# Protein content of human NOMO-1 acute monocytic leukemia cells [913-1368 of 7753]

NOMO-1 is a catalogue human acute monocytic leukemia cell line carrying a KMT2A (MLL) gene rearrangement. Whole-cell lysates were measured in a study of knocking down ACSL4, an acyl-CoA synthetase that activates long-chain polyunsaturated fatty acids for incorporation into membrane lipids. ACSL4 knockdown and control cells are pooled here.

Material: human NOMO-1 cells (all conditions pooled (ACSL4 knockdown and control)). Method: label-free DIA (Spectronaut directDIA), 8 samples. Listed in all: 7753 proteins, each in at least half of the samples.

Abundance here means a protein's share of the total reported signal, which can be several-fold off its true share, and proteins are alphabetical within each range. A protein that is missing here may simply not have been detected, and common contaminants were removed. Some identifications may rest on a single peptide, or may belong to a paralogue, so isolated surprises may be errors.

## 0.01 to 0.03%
- AAAS – Aladin
- ACAD9 – Complex I assembly factor ACAD9, mitochondrial
- ACOT13 – Acyl-coenzyme A thioesterase 13
- ACOT7 – Cytosolic acyl coenzyme A thioester hydrolase
- ACP1 – Low molecular weight phosphotyrosine protein phosphatase
- ADAR – Double-stranded RNA-specific adenosine deaminase
- ADD1 – Alpha-adducin
- ADH6 – Alcohol dehydrogenase 6
- AIMP1 – Aminoacyl tRNA synthase complex-interacting multifunctional protein 1
- AKR1A1 – Aldo-keto reductase family 1 member A1
- AKR1C1 – Aldo-keto reductase family 1 member C1
- AKR7A2 – Aflatoxin B1 aldehyde reductase member 2
- ANP32E – Acidic leucine-rich nuclear phosphoprotein 32 family member E
- ANXA11 – Annexin A11
- AP1G1 – AP-1 complex subunit gamma-1
- AP1M1 – AP-1 complex subunit mu-1
- AP2A1 – AP-2 complex subunit alpha-1
- AP2B1 – AP-2 complex subunit beta
- AP2S1 – AP-2 complex subunit sigma
- AP3B1 – AP-3 complex subunit beta-1
- APMAP – Adipocyte plasma membrane-associated protein
- ARF6 – ADP-ribosylation factor 6
- ARHGAP9 – Rho GTPase-activating protein 9
- ARHGEF1 – Rho guanine nucleotide exchange factor 1
- ARHGEF6 – Rho guanine nucleotide exchange factor 6
- ARL6IP4 – ADP-ribosylation factor-like protein 6-interacting protein 4
- ARL6IP5 – PRA1 family protein 3
- ARL8A – ADP-ribosylation factor-like protein 8A
- ARPC5L – Actin-related protein 2/3 complex subunit 5-like protein
- ATG7 – Ubiquitin-like modifier-activating enzyme ATG7
- ATP2A3 – Sarcoplasmic/endoplasmic reticulum calcium ATPase 3
- ATP6V1H – V-type proton ATPase subunit H
- ATXN10 – Ataxin-10
- ATXN2L – Ataxin-2-like protein
- BCLAF1 – Bcl-2-associated transcription factor 1
- BLVRA – Biliverdin reductase A
- BPNT1 – 3'(2'),5'-bisphosphate nucleotidase 1
- BZW1 – eIF5-mimic protein 2
- C1QBP – Complement component 1 Q subcomponent-binding protein, mitochondrial
- CAB39L – Calcium-binding protein 39-like
- CBR3 – Carbonyl reductase [NADPH] 3
- CCAR1 – Cell division cycle and apoptosis regulator protein 1
- CD37 – Leukocyte antigen CD37
- CDK10 – Cyclin-dependent kinase 10
- CDK2 – Cyclin-dependent kinase 2
- CDK6 – Cyclin-dependent kinase 6
- CEBPE – CCAAT/enhancer-binding protein epsilon
- CHCHD2 – Coiled-coil-helix-coiled-coil-helix domain-containing protein 2
- CHCHD3 – MICOS complex subunit MIC19
- CHD4 – Chromodomain-helicase-DNA-binding protein 4
- CHUK – Inhibitor of nuclear factor kappa-B kinase subunit alpha
- CIRBP – Cold-inducible RNA-binding protein
- CKB – Creatine kinase B-type
- CLUH – Clustered mitochondria protein homolog
- CMPK1 – UMP-CMP kinase
- CNOT1 – CCR4-NOT transcription complex subunit 1
- COPS3 – COP9 signalosome complex subunit 3
- COPS4 – COP9 signalosome complex subunit 4
- COPS6 – COP9 signalosome complex subunit 6
- COQ6 – Ubiquinone biosynthesis monooxygenase COQ6, mitochondrial
- CORO7 – Coronin-7
- CPD – Carboxypeptidase D
- CPOX – Oxygen-dependent coproporphyrinogen-III oxidase, mitochondrial
- CPSF1 – Cleavage and polyadenylation specificity factor subunit 1
- CRYZ – Quinone oxidoreductase
- CSK – Tyrosine-protein kinase CSK
- CSTB – Cystatin-B
- CTNNAL1 – Alpha-catulin
- CTPS2 – CTP synthase 2
- CTSB – Cathepsin B
- CYP51A1 – Lanosterol 14-alpha demethylase
- DACH1 – Dachshund homolog 1
- DCK – Deoxycytidine kinase
- DCXR – L-xylulose reductase
- DDX23 – Probable ATP-dependent RNA helicase DDX23
- DDX50 – ATP-dependent RNA helicase DDX50
- DENR – Density-regulated protein
- DHCR24 – Delta(24)-sterol reductase
- DHCR7 – 7-dehydrocholesterol reductase
- DNAJB1 – DnaJ homolog subfamily B member 1
- DNMT1 – DNA (cytosine-5)-methyltransferase 1
- DNPEP – Aspartyl aminopeptidase
- DOCK2 – Dedicator of cytokinesis protein 2
- DPP7 – Dipeptidyl peptidase 2
- DTYMK – Thymidylate kinase
- DYNC1LI1 – Cytoplasmic dynein 1 light intermediate chain 1
- EBP – 3-beta-hydroxysteroid-Delta(8),Delta(7)-isomerase
- ECPAS – Proteasome adapter and scaffold protein ECM29
- EDC4 – Enhancer of mRNA-decapping protein 4
- EHD1 – EH domain-containing protein 1
- EIF1AX – Eukaryotic translation initiation factor 1A, X-chromosomal
- EIF1B – Eukaryotic translation initiation factor 1b
- EIF2B4 – Translation initiation factor eIF2B subunit delta
- EIF3J – Eukaryotic translation initiation factor 3 subunit J
- EIF3K – Eukaryotic translation initiation factor 3 subunit K
- EIF4G2 – Eukaryotic translation initiation factor 4 gamma 2
- ELAC2 – Zinc phosphodiesterase ELAC protein 2
- EMC1 – ER membrane protein complex subunit 1
- EMG1 – Ribosomal RNA small subunit methyltransferase NEP1
- ENSA – Alpha-endosulfine
- EPB41L3 – Band 4.1-like protein 3
- ERO1A – ERO1-like protein alpha
- ESYT1 – Extended synaptotagmin-1
- ESYT2 – Extended synaptotagmin-2
- ETHE1 – Persulfide dioxygenase ETHE1, mitochondrial
- EXOSC4 – Exosome complex component RRP41
- EXOSC9 – Exosome complex component RRP45
- FKBP2 – Peptidyl-prolyl cis-trans isomerase FKBP2
- FKBP3 – Peptidyl-prolyl cis-trans isomerase FKBP3
- FKBP5 – Peptidyl-prolyl cis-trans isomerase FKBP5
- FUCA1 – Tissue alpha-L-fucosidase
- FXR2 – RNA-binding protein FXR2
- G3BP2 – Ras GTPase-activating protein-binding protein 2
- GALK1 – Galactokinase
- GAR1 – H/ACA ribonucleoprotein complex subunit 1
- GATD3 – Glutamine amidotransferase-like class 1 domain-containing protein 3, mitochondrial
- GBE1 – 1,4-alpha-glucan-branching enzyme
- GET3 – ATPase GET3
- GGCT – Gamma-glutamylcyclotransferase
- GGH – Gamma-glutamyl hydrolase
- GLO1 – Lactoylglutathione lyase
- GLOD4 – Glyoxalase domain-containing protein 4
- GNB1 – Guanine nucleotide-binding protein G(I)/G(S)/G(T) subunit beta-1
- GSPT1 – Eukaryotic peptide chain release factor GTP-binding subunit ERF3A
- GYG1 – Glycogenin-1
- H2AC20/H2AC18 – Histone H2A type 2-C
- HAT1 – Histone acetyltransferase type B catalytic subunit
- HCFC1 – Host cell factor 1
- HCLS1 – Hematopoietic lineage cell-specific protein
- HDAC2 – Histone deacetylase 2
- HDLBP – Vigilin
- HK1 – Hexokinase-1
- HLA-B – HLA class I histocompatibility antigen, B alpha chain
- HMGN2 – Non-histone chromosomal protein HMG-17
- HNRNPA0 – Heterogeneous nuclear ribonucleoprotein A0
- HNRNPH3 – Heterogeneous nuclear ribonucleoprotein H3
- HSD17B11 – Estradiol 17-beta-dehydrogenase 11
- HUWE1 – E3 ubiquitin-protein ligase HUWE1
- IBTK – Inhibitor of Bruton tyrosine kinase
- IGF2BP1 – Insulin-like growth factor 2 mRNA-binding protein 1
- IGF2R – Cation-independent mannose-6-phosphate receptor
- IK – Protein Red
- IMPA1 – Inositol monophosphatase 1
- IQGAP1 – Ras GTPase-activating-like protein IQGAP1
- IRF2BP2 – Interferon regulatory factor 2-binding protein 2
- JPT2 – Jupiter microtubule associated homolog 2
- KIF2C – Kinesin-like protein KIF2C
- KIF5B – Kinesin-1 heavy chain
- KPNA4 – Importin subunit alpha-3
- LANCL1 – Glutathione S-transferase LANCL1
- LIG1 – DNA ligase 1
- LRRFIP1 – Leucine-rich repeat flightless-interacting protein 1
- LRRK1 – Leucine-rich repeat serine/threonine-protein kinase 1
- LUC7L – Putative RNA-binding protein Luc7-like 1
- LUC7L3 – Luc7-like protein 3
- LYAR – Cell growth-regulating nucleolar protein
- MAD2L1 – Mitotic spindle assembly checkpoint protein MAD2A
- MAGOHB – Protein mago nashi homolog 2
- MANF – Mesencephalic astrocyte-derived neurotrophic factor
- MAPK1 – Mitogen-activated protein kinase 1
- MCU – Calcium uniporter protein, mitochondrial
- METTL21A – Protein N-lysine methyltransferase METTL21A
- METTL9 – Protein-L-histidine N-pros-methyltransferase
- MGST1 – Microsomal glutathione S-transferase 1
- MPDU1 – Mannose-P-dolichol utilization defect 1 protein
- MRPL1 – Large ribosomal subunit protein uL1m
- MRPL22 – Large ribosomal subunit protein uL22m
- MRPS2 – Small ribosomal subunit protein uS2m
- MRPS23 – Small ribosomal subunit protein mS23
- MRPS28 – Small ribosomal subunit protein bS1m
- MRPS34 – Small ribosomal subunit protein mS34
- MSH2 – DNA mismatch repair protein Msh2
- MSH6 – DNA mismatch repair protein Msh6
- MT-ATP6 – ATP synthase F(0) complex subunit a
- MTA3 – Metastasis-associated protein MTA3
- MTCH2 – Mitochondrial carrier homolog 2
- MTHFD1L – Monofunctional C1-tetrahydrofolate synthase, mitochondrial
- MTREX – Exosome RNA helicase MTR4
- MYBBP1A – Myb-binding protein 1A
- MYH10 – Myosin-10
- MYO1F – Unconventional myosin-If
- NAA50 – N-alpha-acetyltransferase 50
- NAT10 – RNA cytidine acetyltransferase
- NCBP1 – Nuclear cap-binding protein subunit 1
- NDUFA4 – Cytochrome c oxidase subunit NDUFA4
- NDUFA8 – NADH dehydrogenase [ubiquinone] 1 alpha subcomplex subunit 8
- NDUFA9 – NADH dehydrogenase [ubiquinone] 1 alpha subcomplex subunit 9, mitochondrial
- NDUFB10 – NADH dehydrogenase [ubiquinone] 1 beta subcomplex subunit 10
- NDUFV1 – NADH dehydrogenase [ubiquinone] flavoprotein 1, mitochondrial
- NELFB – Negative elongation factor B
- NHERF1 – Na(+)/H(+) exchange regulatory cofactor NHE-RF1
- NHP2 – H/ACA ribonucleoprotein complex subunit 2
- NIPSNAP3A – Protein NipSnap homolog 3A
- NIT2 – Omega-amidase NIT2
- NKRF – NF-kappa-B-repressing factor
- NLN – Neurolysin, mitochondrial
- NMT1 – Glycylpeptide N-tetradecanoyltransferase 1
- NOP58 – Nucleolar protein 58
- NPM3 – Nucleoplasmin-3
- NRAS – GTPase NRas
- NRDC – Nardilysin
- NSUN5 – 28S rRNA (cytosine-C(5))-methyltransferase
- NUCKS1 – Nuclear ubiquitous casein and cyclin-dependent kinase substrate 1
- NUDCD1 – NudC domain-containing protein 1
- NUP107 – Nuclear pore complex protein Nup107
- NUP205 – Nuclear pore complex protein Nup205
- NUP214 – Nuclear pore complex protein Nup214
- NUP50 – Nuclear pore complex protein Nup50
- OCIAD1 – OCIA domain-containing protein 1
- OSBP – Oxysterol-binding protein 1
- OSGEP – tRNA N6-adenosine threonylcarbamoyltransferase
- OTUB1 – Ubiquitin thioesterase OTUB1
- OXSR1 – Serine/threonine-protein kinase OSR1
- PAFAH1B1 – Platelet-activating factor acetylhydrolase IB subunit beta
- PAXBP1 – PAX3- and PAX7-binding protein 1
- PCNP – PEST proteolytic signal-containing nuclear protein
- PES1 – Pescadillo homolog
- PFKL – ATP-dependent 6-phosphofructokinase, liver type
- PFN3 – Profilin-3
- PGLS – 6-phosphogluconolactonase
- PITPNB – Phosphatidylinositol transfer protein beta isoform
- PLEK – Pleckstrin
- PLIN3 – Perilipin-3
- PLOD3 – Multifunctional procollagen lysine hydroxylase and glycosyltransferase LH3
- PMPCA – Mitochondrial-processing peptidase subunit alpha
- PNN – Pinin
- PNPT1 – Polyribonucleotide nucleotidyltransferase 1, mitochondrial
- POLD1 – DNA polymerase delta catalytic subunit
- POLR2B – DNA-directed RNA polymerase II subunit RPB2
- POLR2E – DNA-directed RNA polymerases I, II, and III subunit RPABC1
- PPID – Peptidyl-prolyl cis-trans isomerase D
- PPIH – Peptidyl-prolyl cis-trans isomerase H
- PPM1G – Protein phosphatase 1G
- PPP1CB – Serine/threonine-protein phosphatase PP1-beta catalytic subunit
- PPP1R7 – Protein phosphatase 1 regulatory subunit 7
- PPP3CA – Protein phosphatase 3 catalytic subunit alpha
- PPP3CB – Serine/threonine-protein phosphatase 2B catalytic subunit beta isoform
- PQBP1 – Polyglutamine-binding protein 1
- PREP – Prolyl endopeptidase
- PRKACB – cAMP-dependent protein kinase catalytic subunit beta
- PRPF31 – U4/U6 small nuclear ribonucleoprotein Prp31
- PRRC2A – Protein PRRC2A
- PSMB7 – Proteasome subunit beta type-7
- PSMB8 – Proteasome subunit beta type-8
- PSMB9 – Proteasome subunit beta type-9
- PSMC6 – 26S proteasome regulatory subunit 10B
- PSMD14 – 26S proteasome non-ATPase regulatory subunit 14
- PSMD4 – 26S proteasome non-ATPase regulatory subunit 4
- PSMD5 – 26S proteasome non-ATPase regulatory subunit 5
- PSMD6 – 26S proteasome non-ATPase regulatory subunit 6
- PSMD7 – 26S proteasome non-ATPase regulatory subunit 7
- PSME3 – Proteasome activator complex subunit 3
- PSMF1 – Proteasome inhibitor PI31 subunit
- PSMG1 – Proteasome assembly chaperone 1
- PTPN1 – Tyrosine-protein phosphatase non-receptor type 1
- PTPN11 – Tyrosine-protein phosphatase non-receptor type 11
- PTPRC – Receptor-type tyrosine-protein phosphatase C
- PUS1 – Pseudouridylate synthase 1 homolog
- PYCARD – Apoptosis-associated speck-like protein containing a CARD
- PYM1 – Partner of Y14 and mago
- QDPR – Dihydropteridine reductase
- QPRT – Nicotinate-nucleotide pyrophosphorylase [carboxylating]
- RAB1C – Putative Ras-related protein Rab-1C
- RAB21 – Ras-related protein Rab-21
- RAB3D – Ras-related protein Rab-3D
- RAB6B – Ras-related protein Rab-6B
- RAD23B – UV excision repair protein RAD23 homolog B
- RALY – RNA-binding protein Raly
- RANBP2 – E3 SUMO-protein ligase RanBP2
- RAP2B – Ras-related protein Rap-2b
- RBM14 – RNA-binding protein 14
- RBM22 – Pre-mRNA-splicing factor RBM22
- RBM26 – RNA-binding protein 26
- RBM4B – RNA-binding protein 4B
- RFC3 – Replication factor C subunit 3
- RFC4 – Replication factor C subunit 4
- RHOA – Transforming protein RhoA
- RHOB – Rho-related GTP-binding protein RhoB
- RNASE2 – Non-secretory ribonuclease
- RNASEH2A – Ribonuclease H2 subunit A
- RNASEH2B – Ribonuclease H2 subunit B
- RPL32 – Large ribosomal subunit protein eL32
- RPL39/RPL39P5 – Large ribosomal subunit protein eL39
- RPS29 – Small ribosomal subunit protein uS14
- RRM2 – Ribonucleoside-diphosphate reductase subunit M2
- RRP12 – RRP12-like protein
- RRP1B – Ribosomal RNA processing protein 1 homolog B
- RSL1D1 – Ribosomal L1 domain-containing protein 1
- RSU1 – Ras suppressor protein 1
- RTN3 – Reticulon-3
- RTTN – Rotatin
- S100A4 – Protein S100-A4
- SAE1 – SUMO-activating enzyme subunit 1
- SAFB – Scaffold attachment factor B1
- SAMM50 – Sorting and assembly machinery component 50 homolog
- SAP18 – Histone deacetylase complex subunit SAP18
- SAR1A – Small COPII coat GTPase SAR1A
- SARS1 – Serine--tRNA ligase, cytoplasmic
- SARS2 – Serine--tRNA ligase, mitochondrial
- SCCPDH – Saccharopine dehydrogenase-like oxidoreductase
- SCP2 – Sterol carrier protein 2
- SEC11A – Signal peptidase complex catalytic subunit SEC11A
- SEC23B – Protein transport protein Sec23B
- SEC61G – Protein transport protein Sec61 subunit gamma
- SEC62 – Translocation protein SEC62
- SEPTIN6 – Septin-6
- SF1 – Splicing factor 1
- SH3KBP1 – SH3 domain-containing kinase-binding protein 1
- SLC25A1 – Tricarboxylate transport protein, mitochondrial
- SLC25A20 – Mitochondrial carnitine/acylcarnitine carrier protein
- SLC39A10 – Zinc transporter ZIP10
- SMARCC1 – SWI/SNF complex subunit SMARCC1
- SMNDC1 – Survival of motor neuron-related-splicing factor 30
- SNRNP40 – U5 small nuclear ribonucleoprotein 40 kDa protein
- SNRPB2 – U2 small nuclear ribonucleoprotein B''
- SNRPF – Small nuclear ribonucleoprotein F
- SNRPGP15/SNRPG – Putative small nuclear ribonucleoprotein G-like protein 15
- SNU13 – NHP2-like protein 1
- SNX3 – Sorting nexin-3
- SON – Protein SON
- SORD – Sorbitol dehydrogenase
- SPCS2 – Signal peptidase complex subunit 2
- SRP54 – Signal recognition particle subunit SRP54
- SRP72 – Signal recognition particle subunit SRP72
- SRSF10 – Serine/arginine-rich splicing factor 10
- SRSF11 – Serine/arginine-rich splicing factor 11
- SRSF5 – Serine/arginine-rich splicing factor 5
- SRSF9 – Serine/arginine-rich splicing factor 9
- STRBP – Spermatid perinuclear RNA-binding protein
- STXBP2 – Syntaxin-binding protein 2
- SYK – Tyrosine-protein kinase SYK
- TAOK3 – Serine/threonine-protein kinase TAO3
- TAPBP – Tapasin
- TARDBP – TAR DNA-binding protein 43
- TBCB – Tubulin-folding cofactor B
- TCEA1 – Transcription elongation factor A protein 1
- TCERG1 – Transcription elongation regulator 1
- TCOF1 – Treacle protein
- TECR – Very-long-chain enoyl-CoA reductase
- TIA1 – Cytotoxic granule associated RNA binding protein TIA1
- TIMM44 – Mitochondrial import inner membrane translocase subunit TIM44
- TM9SF3 – Transmembrane 9 superfamily member 3
- TMED5 – Transmembrane emp24 domain-containing protein 5
- TMEM128 – Transmembrane protein 128
- TMEM167A – Protein kish-A
- TMEM43 – Transmembrane protein 43
- TOMM20 – Mitochondrial import receptor subunit TOM20 homolog
- TOMM70 – Mitochondrial import receptor subunit TOM70
- TOR4A – Torsin-4A
- TPD52L2 – Tumor protein D54
- TPR – Nucleoprotein TPR
- TPTE2 – Phosphatidylinositol 3,4,5-trisphosphate 3-phosphatase TPTE2
- TREMBL:Q1RMK2 – (Bos taurus) IGHM protein
- TRIM25 – E3 ubiquitin/ISG15 ligase TRIM25
- TRIP13 – Pachytene checkpoint protein 2 homolog
- TUBA3C/TUBA3D – Tubulin alpha-3C chain
- UBAP2L – Ubiquitin-associated protein 2-like
- UBE2L3 – Ubiquitin-conjugating enzyme E2 L3
- UBLCP1 – Ubiquitin-like domain-containing CTD phosphatase 1
- UBXN1 – UBX domain-containing protein 1
- UCHL5 – Ubiquitin carboxyl-terminal hydrolase isozyme L5
- UFD1 – Ubiquitin recognition factor in ER-associated degradation protein 1
- UGDH – UDP-glucose 6-dehydrogenase
- UGGT1 – UDP-glucose:glycoprotein glucosyltransferase 1
- UHRF1 – E3 ubiquitin-protein ligase UHRF1
- UMPS – Uridine 5'-monophosphate synthase
- USO1 – General vesicular transport factor p115
- USP10 – Ubiquitin carboxyl-terminal hydrolase 10
- USP39 – Ubiquitin carboxyl-terminal hydrolase 39
- VAMP8 – Vesicle-associated membrane protein 8
- VASP – Vasodilator-stimulated phosphoprotein
- VAV1 – Proto-oncogene vav
- VCL – Vinculin
- VPS33A – Vacuolar protein sorting-associated protein 33A
- WAS – Actin nucleation-promoting factor WAS
- WDR18 – WD repeat-containing protein 18
- XPOT – Exportin-T
- YY1 – Transcriptional repressor protein YY1
- ZNF444 – Zinc finger protein 444
- ZYX – Zyxin

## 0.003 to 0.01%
- ACOT1 – Acyl-coenzyme A thioesterase 1
- AFG3L2 – Mitochondrial inner membrane m-AAA protease component AFG3L2
- ARGLU1 – Arginine and glutamate-rich protein 1
- ARMCX5 – Armadillo repeat-containing X-linked protein 5
- ATP6V0D1 – V-type proton ATPase subunit d 1
- CAB39 – Calcium-binding protein 39
- CLPB – Mitochondrial disaggregase
- CNPY3 – Protein canopy homolog 3
- COPG2 – Coatomer subunit gamma-2
- CPSF3 – Cleavage and polyadenylation specificity factor subunit 3
- CSNK2B – Casein kinase II subunit beta
- DARS2 – Aspartate--tRNA ligase, mitochondrial
- DHX36 – ATP-dependent DNA/RNA helicase DHX36
- DKC1 – H/ACA ribonucleoprotein complex subunit DKC1
- DNAJC7 – DnaJ homolog subfamily C member 7
- DYNC1I2 – Cytoplasmic dynein 1 intermediate chain 2
- EDEM1 – ER degradation-enhancing alpha-mannosidase-like protein 1
- EXOSC3 – Exosome complex component RRP40
- FKBP8 – Peptidyl-prolyl cis-trans isomerase FKBP8
- FRY – Protein furry homolog
- GEMIN5 – Gem-associated protein 5
- GMPPB – Mannose-1-phosphate guanylyltransferase catalytic subunit beta
- GNAI3 – Guanine nucleotide-binding protein G(i) subunit alpha-3
- HOMER3 – Homer protein homolog 3
- HSPBP1 – Hsp70-binding protein 1
- IARS2 – Isoleucine--tRNA ligase, mitochondrial
- IDH3A – Isocitrate dehydrogenase [NAD] subunit alpha, mitochondrial
- INPP5D – Phosphatidylinositol 3,4,5-trisphosphate 5-phosphatase 1
- KIAA0930 – Uncharacterized protein KIAA0930
- KIF2A – Kinesin-like protein KIF2A
- LARS2 – Leucine--tRNA ligase, mitochondrial
- LRRC47 – Leucine-rich repeat-containing protein 47
- LSM2 – U6 snRNA-associated Sm-like protein LSm2
- LSM6 – U6 snRNA-associated Sm-like protein LSm6
- MAP4 – Microtubule-associated protein 4
- MBNL1 – Muscleblind-like protein 1
- MPP1 – 55 kDa erythrocyte membrane protein
- MRRF – Ribosome-recycling factor, mitochondrial
- MYADM – Myeloid-associated differentiation marker
- NCAPD2 – Condensin complex subunit 1
- NCF4 – Neutrophil cytosol factor 4
- NDUFS1 – NADH-ubiquinone oxidoreductase 75 kDa subunit, mitochondrial
- NDUFS3 – NADH dehydrogenase [ubiquinone] iron-sulfur protein 3, mitochondrial
- NOL6 – Nucleolar protein 6
- NOP2 – 28S rRNA (cytosine(4447)-C(5))-methyltransferase
- NUP155 – Nuclear pore complex protein Nup155
- NUP43 – Nucleoporin Nup43
- PACSIN2 – Protein kinase C and casein kinase substrate in neurons protein 2
- PDCD6 – Programmed cell death protein 6
- PDE12 – 2',5'-phosphodiesterase 12
- PELP1 – Proline-, glutamic acid- and leucine-rich protein 1
- PGP – Glycerol-3-phosphate phosphatase
- POLDIP2 – Polymerase delta-interacting protein 2
- POLDIP3 – Polymerase delta-interacting protein 3
- PPME1 – Protein phosphatase methylesterase 1
- PRKAR2A – cAMP-dependent protein kinase type II-alpha regulatory subunit
- PRKCD – Protein kinase C delta type
- PRPF3 – U4/U6 small nuclear ribonucleoprotein Prp3
- RAB1A – Ras-related protein Rab-1A
- RGPD8 – RANBP2-like and GRIP domain-containing protein 8
- RPLP2 – Large ribosomal subunit protein P2
- RPS6KA3 – Ribosomal protein S6 kinase alpha-3
- SEC23IP – SEC23-interacting protein
- SLC25A24 – Mitochondrial adenyl nucleotide antiporter SLC25A24
- SLC7A5 – Large neutral amino acids transporter small subunit 1
- STAT1 – Signal transducer and activator of transcription 1-alpha/beta
- TMED9 – Transmembrane emp24 domain-containing protein 9
- TMEM109 – Voltage-gated monoatomic cation channel TMEM109
- TOP2B – DNA topoisomerase 2-beta
- TRIM21 – E3 ubiquitin-protein ligase TRIM21
- TXNDC17 – Thioredoxin domain-containing protein 17
- UBA6 – Ubiquitin-like modifier-activating enzyme 6
- VPS29 – Vacuolar protein sorting-associated protein 29
- YTHDF3 – YTH domain-containing family protein 3
- ZC3H15 – Zinc finger CCCH domain-containing protein 15
- ZMPSTE24 – CAAX prenyl protease 1 homolog